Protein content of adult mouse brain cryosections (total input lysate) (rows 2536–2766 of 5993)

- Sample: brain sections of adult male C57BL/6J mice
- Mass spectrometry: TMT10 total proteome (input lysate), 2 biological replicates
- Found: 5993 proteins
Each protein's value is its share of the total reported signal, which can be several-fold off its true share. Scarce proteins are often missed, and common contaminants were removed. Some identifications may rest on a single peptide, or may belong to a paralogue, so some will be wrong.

- Pik3c2a (Phosphatidylinositol 4-phosphate 3-kinase C2 domain-containing subunit alpha)	71 ppm
- Nedd8 (Ubiquitin-like protein NEDD8)	71 ppm
- Psmd7 (26S proteasome non-ATPase regulatory subunit 7)	70 ppm
- Galk1 (Galactokinase)	70 ppm
- Fcho2 (F-BAR domain only protein 2)	70 ppm
- Txndc5 (Thioredoxin domain-containing protein 5)	70 ppm
- Ggt7 (Glutathione hydrolase 7)	70 ppm
- Faim (Fas apoptotic inhibitory molecule 1)	70 ppm
- Gbp2 (Guanylate-binding protein 2)	70 ppm
- Ctsz (Cathepsin Z)	70 ppm
- Mtatp8 (ATP synthase F(0) complex subunit 8)	70 ppm
- Lmtk3 (Serine/threonine-protein kinase LMTK3)	70 ppm
- Rps6ka5 (Ribosomal protein S6 kinase alpha-5)	70 ppm
- Ankrd29 (Protein Ankrd29)	70 ppm
- Snrpg (Small nuclear ribonucleoprotein G)	70 ppm
- Skic8 (Superkiller complex protein 8)	70 ppm
- Cryzl2 (Quinone oxidoreductase-like protein 2)	70 ppm
- Arpc5 (Actin-related protein 2/3 complex subunit 5)	70 ppm
- Ltn1 (E3 ubiquitin-protein ligase listerin)	70 ppm
- B4YDY0 (Small conductance calcium-activated potassium channel protein 2)	70 ppm
- Bin2 (Bridging integrator 2)	70 ppm
- Pik3r1 (Phosphatidylinositol 3-kinase regulatory subunit alpha)	70 ppm
- Bzw2 (eIF5-mimic protein 1)	69 ppm
- Cars2 (Probable cysteine--tRNA ligase, mitochondrial)	69 ppm
- Ctps2 (CTP synthase 2)	69 ppm
- Lamp1 (Lysosome-associated membrane glycoprotein 1)	69 ppm
- Gm20425 (Protein Gm20425)	69 ppm
- Mapk10 (Mitogen-activated protein kinase)	69 ppm
- Cpped1 (Serine/threonine-protein phosphatase CPPED1)	69 ppm
- Znfx1 (NFX1-type zinc finger-containing protein 1)	69 ppm
- Fry (Protein furry homolog)	69 ppm
- Dusp3 (Dual-specificity protein phosphatase 3)	69 ppm
- Ca1 (Carbonic anhydrase 1)	69 ppm
- Uhrf1bp1 (Protein Uhrf1bp1)	69 ppm
- Synj2bp (Synaptojanin-2-binding protein)	69 ppm
- Slc23a2 (Solute carrier family 23 member 2)	69 ppm
- Atp5mc2 (ATP synthase F(0) complex subunit C2, mitochondrial)	69 ppm
- Gclm (Glutamate--cysteine ligase regulatory subunit)	69 ppm
- Trappc11 (Trafficking protein particle complex subunit 11)	69 ppm
- Eif2b5 (Translation initiation factor eIF2B subunit epsilon)	69 ppm
- Magt1 (Magnesium transporter protein 1)	69 ppm
- Hdac11 (Histone deacetylase 11)	69 ppm
- Mrpl45 (Large ribosomal subunit protein mL45)	68 ppm
- Myh4 (Myosin-4)	68 ppm
- Akr1e2 (1,5-anhydro-D-fructose reductase)	68 ppm
- Trip4 (Activating signal cointegrator 1)	68 ppm
- Nsun2 (tRNA (cytosine(34)-C(5))-methyltransferase)	68 ppm
- Ash2l (Set1/Ash2 histone methyltransferase complex subunit ASH2)	68 ppm
- Rpl37a (Large ribosomal subunit protein eL43)	68 ppm
- Cda (Cytidine deaminase)	68 ppm
- Kcnma1 (Calcium-activated potassium channel subunit alpha-1)	68 ppm
- Uaca (Uveal autoantigen with coiled-coil domains and ankyrin repeats)	68 ppm
- Slc7a8 (Large neutral amino acids transporter small subunit 2)	68 ppm
- Ahctf1 (Protein ELYS)	68 ppm
- Abca5 (Cholesterol transporter ABCA5)	68 ppm
- Entpd2 (Ectonucleoside triphosphate diphosphohydrolase 2)	68 ppm
- Tmem126a (Transmembrane protein 126A)	68 ppm
- Mecr (Enoyl-[acyl-carrier-protein] reductase, mitochondrial)	68 ppm
- Diaph2 (Protein diaphanous homolog 2)	68 ppm
- Nsdhl (NAD(P) dependent steroid dehydrogenase-like)	68 ppm
- Kcna6 (Potassium voltage-gated channel subfamily A member 6)	68 ppm
- Rcc1 (Rcc1 protein)	68 ppm
- Mast1 (Microtubule-associated serine/threonine-protein kinase 1)	68 ppm
- Map4k5 (Mitogen-activated protein kinase kinase kinase kinase)	68 ppm
- Scly (Selenocysteine lyase)	68 ppm
- Lypla2 (Acyl-protein thioesterase 2)	68 ppm
- Ak2 (Adenylate kinase 2, mitochondrial)	67 ppm
- Glo1 (Lactoylglutathione lyase)	67 ppm
- Rpl36a (Large ribosomal subunit protein eL42)	67 ppm
- Rras (Ras-related protein R-Ras)	67 ppm
- Slc25a44 (RIKEN cDNA B430110G05, isoform CRA_c)	67 ppm
- Sbf2 (Myotubularin-related protein 13)	67 ppm
- Kcna4 (Potassium voltage-gated channel subfamily A member 4)	67 ppm
- Sntb1 (Beta-1-syntrophin)	67 ppm
- Tmem41b (Transmembrane protein 41B)	67 ppm
- Ube2d3 (Ubiquitin-conjugating enzyme E2 D3)	67 ppm
- Ttc38 (Tetratricopeptide repeat protein 38)	67 ppm
- Mms19 (MMS19 nucleotide excision repair protein homolog)	67 ppm
- Pdcd10 (Programmed cell death protein 10)	67 ppm
- Ablim3 (Actin-binding LIM protein 3)	67 ppm
- Tbce (Tubulin-specific chaperone E)	67 ppm
- Rpl27 (Large ribosomal subunit protein eL27)	67 ppm
- Ocrl (Inositol polyphosphate 5-phosphatase OCRL)	67 ppm
- Snx18 (Sorting nexin)	67 ppm
- Cttnbp2 (Cortactin-binding protein 2)	67 ppm
- Fhip2a (FHF complex subunit HOOK interacting protein 2A)	67 ppm
- Astn1 (Astrotactin-1)	66 ppm
- Fsd1l (FSD1-like protein)	66 ppm
- Ptpn1 (Tyrosine-protein phosphatase non-receptor type 1)	66 ppm
- Fam171b (Protein FAM171B)	66 ppm
- Bag6 (Large proline-rich protein BAG6)	66 ppm
- Gba2 (Non-lysosomal glucosylceramidase)	66 ppm
- Cpsf1 (Cleavage and polyadenylation specificity factor subunit 1)	66 ppm
- Elp2 (Elongator complex protein 2)	66 ppm
- Pex6 (Peroxisomal ATPase PEX6)	66 ppm
- Acsl4 (Long-chain-fatty-acid--CoA ligase 4)	66 ppm
- Supv3l1 (ATP-dependent RNA helicase SUPV3L1, mitochondrial)	66 ppm
- Slc25a19 (Mitochondrial thiamine pyrophosphate carrier)	66 ppm
- Tmed4 (Transmembrane emp24 domain-containing protein 4)	66 ppm
- Scfd1 (Sec1 family domain-containing protein 1)	66 ppm
- Cgnl1 (Cingulin-like protein 1)	66 ppm
- Ric8a (Chaperone Ric-8A)	66 ppm
- Cacna1h (Voltage-dependent T-type calcium channel subunit alpha-1H)	66 ppm
- Hint1 (Adenosine 5'-monophosphoramidase HINT1)	66 ppm
- Man2c1 (Alpha-mannosidase)	66 ppm
- Dmac2l (ATP synthase subunit s, mitochondrial)	66 ppm
- Lsm14a (Protein LSM14 homolog A)	65 ppm
- Nlrx1 (NLR family member X1)	65 ppm
- Mgam (Protein Mgam)	65 ppm
- Slc30a3 (Probable proton-coupled zinc antiporter SLC30A3)	65 ppm
- Emd (Emerin)	65 ppm
- Dtymk (Thymidylate kinase)	65 ppm
- Aup1 (Lipid droplet-regulating VLDL assembly factor AUP1)	65 ppm
- Nars2 (Asparaginyl-tRNA synthetase)	65 ppm
- Ctdp1 (RNA polymerase II subunit A C-terminal domain phosphatase)	65 ppm
- Hm13 (Signal peptide peptidase)	65 ppm
- Myom2 (Myomesin 2)	65 ppm
- Camk1d (Calcium/calmodulin-dependent protein kinase type 1D)	65 ppm
- Tmem43 (Transmembrane protein 43)	65 ppm
- Cirbp (Cold inducible RNA binding protein, isoform CRA_a)	65 ppm
- Pde8b (Phosphodiesterase)	65 ppm
- Paf1 (RNA polymerase II-associated factor 1 homolog)	65 ppm
- Brcc3 (Lys-63-specific deubiquitinase BRCC36)	65 ppm
- Rp2 (Protein XRP2)	65 ppm
- Babam1 (BRISC and BRCA1-A complex member 1)	65 ppm
- Cpne3 (Copine-3)	65 ppm
- Tmem63b (CSC1-like protein 2)	65 ppm
- Snx30 (Sorting nexin-30)	65 ppm
- Cops7a (COP9 signalosome complex subunit 7a)	64 ppm
- Mrpl37 (Large ribosomal subunit protein mL37)	64 ppm
- Tmx4 (Thioredoxin-related transmembrane protein 4)	64 ppm
- Eif3k (Eukaryotic translation initiation factor 3 subunit K)	64 ppm
- Kank2 (KN motif and ankyrin repeat domain-containing protein 2)	64 ppm
- Adcy5 (Adenylate cyclase type 5)	64 ppm
- Lima1 (LIM domain and actin-binding protein 1)	64 ppm
- Blvrb (Biliverdin reductase B (Flavin reductase (NADPH)))	64 ppm
- Arl6ip1 (ADP-ribosylation factor-like 6 interacting protein 1)	64 ppm
- Ache (Acetylcholinesterase)	64 ppm
- Mertk (Tyrosine-protein kinase Mer)	64 ppm
- Clcc1 (Chloride channel CLIC-like 1, isoform CRA_a)	64 ppm
- Insr (Insulin receptor)	64 ppm
- Dnaja4 (DnaJ homolog subfamily A member 4)	64 ppm
- Sel1l (Protein sel-1 homolog 1)	64 ppm
- Map3k4 (Mitogen-activated protein kinase kinase kinase 4)	64 ppm
- Dbi (Acyl-CoA-binding protein)	64 ppm
- Slc7a2 (Cationic amino acid transporter 2)	64 ppm
- Kank3 (KN motif and ankyrin repeat domain-containing protein 3)	64 ppm
- Gprc5b (G-protein coupled receptor family C group 5 member B)	64 ppm
- Iscu (Iron-sulfur cluster assembly enzyme ISCU, mitochondrial)	64 ppm
- Pex11b (Peroxisomal membrane protein 11B)	64 ppm
- Entpd1 (Ectonucleoside triphosphate diphosphohydrolase 1)	64 ppm
- Dkc1 (H/ACA ribonucleoprotein complex subunit DKC1)	63 ppm
- Aqp1 (Aquaporin-1)	63 ppm
- Cacng8 (Voltage-dependent calcium channel gamma subunit)	63 ppm
- Eif3f (Eukaryotic translation initiation factor 3 subunit F)	63 ppm
- Napa (Alpha-soluble NSF attachment protein)	63 ppm
- Sdc2 (Syndecan-2)	63 ppm
- Lars2 (Probable leucine--tRNA ligase, mitochondrial)	63 ppm
- Ndrg1 (N-myc downstream regulated gene 1)	63 ppm
- Nhsl3 (NHS-like protein 3)	63 ppm
- Gpr37l1 (G-protein coupled receptor 37-like 1)	63 ppm
- Becn1 (Beclin-1)	63 ppm
- Amfr (E3 ubiquitin-protein ligase AMFR)	63 ppm
- Farp2 (FERM, ARHGEF and pleckstrin domain-containing protein 2)	63 ppm
- Tspan14 (Tetraspanin-14)	63 ppm
- Ddx3y (ATP-dependent RNA helicase DDX3Y)	63 ppm
- Plekha5 (Protein Plekha5)	62 ppm
- Rhot2 (Mitochondrial Rho GTPase 2)	62 ppm
- Wdr5 (WD repeat-containing protein 5)	62 ppm
- Bpnt2 (Golgi-resident adenosine 3',5'-bisphosphate 3'-phosphatase)	62 ppm
- Fnbp1 (Formin-binding protein 1)	62 ppm
- Apoo (MICOS complex subunit Mic26)	62 ppm
- Map3k5 (Mitogen-activated protein kinase kinase kinase 5)	62 ppm
- Phyh (Phytanoyl-CoA dioxygenase, peroxisomal)	62 ppm
- Tpt1 (Translationally-controlled tumor protein)	62 ppm
- Sri (Sorcin)	62 ppm
- Nudt12 (NAD-capped RNA hydrolase NUDT12)	62 ppm
- Aimp1 (Aminoacyl tRNA synthase complex-interacting multifunctional protein 1)	62 ppm
- Gtf3c1 (General transcription factor 3C polypeptide 1)	62 ppm
- Atp12a (Potassium-transporting ATPase alpha chain 2)	62 ppm
- Snrnp40 (U5 small nuclear ribonucleoprotein 40 kDa protein)	62 ppm
- Paip1 (Polyadenylate-binding protein-interacting protein 1)	62 ppm
- Irgm1 (Immunity-related GTPase family M protein 1)	62 ppm
- Adgrb3 (Adhesion G protein-coupled receptor B3)	62 ppm
- 2210016L21Rik (Protein 2210016L21Rik)	62 ppm
- Prdx4 (Peroxiredoxin-4)	62 ppm
- Vamp4 (Vesicle-associated membrane protein 4)	62 ppm
- Arl3 (ADP-ribosylation factor-like protein 3)	62 ppm
- Prps2 (Ribose-phosphate pyrophosphokinase 2)	62 ppm
- Gga1 (ADP-ribosylation factor-binding protein GGA1)	62 ppm
- Rbm25 (RNA-binding protein 25)	62 ppm
- Snx9 (Sorting nexin-9)	62 ppm
- Arpin (Arpin)	61 ppm
- Cyp8b1 (7-alpha-hydroxycholest-4-en-3-one 12-alpha-hydroxylase)	61 ppm
- Rabgef1 (Rab5 GDP/GTP exchange factor)	61 ppm
- Mvd (Diphosphomevalonate decarboxylase)	61 ppm
- Ssr4 (Signal sequence receptor, delta, isoform CRA_b)	61 ppm
- Ttpal (Alpha-tocopherol transfer protein-like)	61 ppm
- Gns (N-acetylglucosamine-6-sulfatase)	61 ppm
- Man2a1 (Alpha-mannosidase 2)	61 ppm
- Ccs (Copper chaperone for superoxide dismutase)	61 ppm
- Prpf38a (Pre-mRNA-splicing factor 38A)	61 ppm
- Lmtk2 (Serine/threonine-protein kinase LMTK2)	61 ppm
- Xrcc1 (DNA repair protein XRCC1)	61 ppm
- Hapln4 (Hyaluronan and proteoglycan link protein 4)	61 ppm
- Tenm2 (Teneurin-2)	61 ppm
- C2cd2 (C2 domain-containing protein 2)	61 ppm
- Chid1 (Chitinase domain-containing protein 1)	61 ppm
- Tpmt (Thiopurine S-methyltransferase)	61 ppm
- Prkg1 (cGMP-dependent protein kinase 1)	61 ppm
- Rps13 (Small ribosomal subunit protein uS15)	61 ppm
- Decr2 (2-4-dienoyl-Coenzyme A reductase 2, peroxisomal)	61 ppm
- Fam162a (Protein FAM162A)	61 ppm
- Tubal3 (Tubulin alpha chain-like 3)	61 ppm
- Bnip1 (Vesicle transport protein SEC20)	60 ppm
- Mfn1 (Mitofusin-1)	60 ppm
- Ubxn7 (UBX domain-containing protein 7)	60 ppm
- Frmd8 (FERM domain-containing protein 8)	60 ppm
- Cyp3a11 (Cytochrome P450 3A11)	60 ppm
- Safb2 (Scaffold attachment factor B2)	60 ppm
- Asph (Aspartyl/asparaginyl beta-hydroxylase)	60 ppm
- Smarca4 (Transcription activator BRG1)	60 ppm
- Cnot3 (CCR4-NOT transcription complex subunit 3)	60 ppm
- Fermt3 (Fermitin family homolog 3)	60 ppm
- Nxf1 (Nuclear RNA export factor 1)	60 ppm
- Sez6l (Seizure 6-like protein)	60 ppm
- Agfg2 (Arf-GAP domain and FG repeat-containing protein 2)	60 ppm
- Usp19 (Ubiquitin carboxyl-terminal hydrolase 19)	60 ppm
- Serinc5 (Serine incorporator 5)	60 ppm
- Nmt1 (Glycylpeptide N-tetradecanoyltransferase 1)	60 ppm
- Acot2 (Acyl-coenzyme A thioesterase 2, mitochondrial)	60 ppm